== Arabidopsis thaliana BDX (Protein BIIDXI) [Q8LAR0] ==

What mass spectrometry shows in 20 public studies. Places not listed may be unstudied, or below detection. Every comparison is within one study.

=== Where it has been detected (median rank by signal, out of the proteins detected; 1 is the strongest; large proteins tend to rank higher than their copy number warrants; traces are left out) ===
• seedling [#1700 of 4700 (7 studies, 1200 to 3600)]
• root [#2400 of 6600 (5 studies, 1900 to 2800)]
• shoot [#2600 of 6100 (2 studies, 980 to 4200)]
• leaf [#2500 of 4300 (1 study)]
• whole plant [#4900 of 8500 (2 studies, 3800 to 6100)]

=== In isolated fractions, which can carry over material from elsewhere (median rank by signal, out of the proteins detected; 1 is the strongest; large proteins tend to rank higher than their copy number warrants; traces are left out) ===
• hypocotyl, membranes [#180 of 910 (1 study)]
• inflorescence, nuclei-enriched extract [#640 of 3200 (1 study)]

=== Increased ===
• imbibed (48 h) vs after-ripened seeds, monosomal fraction, in seeds of Arabidopsis thaliana accession Col-0: 15× (n=3)
• 150 mM NaCl for 2 days vs untreated, in Col-0, in seedlings of Arabidopsis thaliana Col-0: 2× (n=3)
• lincomycin vs untreated, in Col-0, in 6-day-old Arabidopsis thaliana Col-0 seedlings: 1.8× (n=3)

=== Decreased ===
• AP1tet-GFP vs wild-type AP1-GFP, in nuclei-enriched soluble extracts of inflorescences from Arabidopsis thaliana ap1-11 mutant plants expressing GFP-tagged AP1: 2.2× (n=5)
• cold acclimation vs non-acclimated, in apoplastic cell wall-associated proteins extracted with CaCl2 from rosettes of Arabidopsis thaliana accession Col-0: 2.8× (n=4)
• Cvi-0 vs Col-0, imbibed seeds, monosomal fraction, in seeds of Arabidopsis thaliana accession Cvi-0 vs seeds of Arabidopsis thaliana accession Col-0: 14× (n=3)
• Cvi-0 vs Col-0, imbibed seeds, polysomal fraction, in seeds of Arabidopsis thaliana accession Cvi-0 vs seeds of Arabidopsis thaliana accession Col-0: 34× (n=3)
• 48 h white light vs 0 h (etiolated), in whole seedlings of Arabidopsis thaliana Col-0 grown 3 days in the dark: 8.8× (n=3)
• 72 h white light vs 0 h (etiolated), in whole seedlings of Arabidopsis thaliana Col-0 grown 3 days in the dark: 12× (n=3)
• 96 h white light vs 0 h (etiolated), in whole seedlings of Arabidopsis thaliana Col-0 grown 3 days in the dark: 17× (n=3)
• var1-1 mutant vs wild type, under cold stress at 12 °C, in whole Arabidopsis thaliana plants: quantified only in WT cold (n=3)
• nitrogen starvation vs control with nitrogen, in Arabidopsis thaliana Col-0 plants: 3.7× (n=4)
• nitrogen starvation vs control with nitrogen, in atg5 knockout, in Arabidopsis thaliana plants: 10× (n=4)
• nitrogen starvation vs control with nitrogen, in atg7 knockout, in Arabidopsis thaliana plants: 18× (n=4)
• nitrogen starvation vs control with nitrogen, in atg8 nine-gene mutant, in Arabidopsis thaliana plants: 11× (n=4)

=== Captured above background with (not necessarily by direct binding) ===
• AtGRP7 RNA bait pull-down vs empty beads, in AtGRP7 RNA-bait pull-downs from nuclear protein extract of Arabidopsis thaliana seedlings vs empty-bead pull-downs from nuclear protein extract of Arabidopsis thaliana seedlings: 7.5× (n=4)
• pri-miR159a stem-loop RNA pull-down vs empty beads, in streptavidin bead pull-downs of nucleoplasmic extracts from aerial parts of 14-day-old Arabidopsis thaliana Col-0 plants: 2.1× (n=4)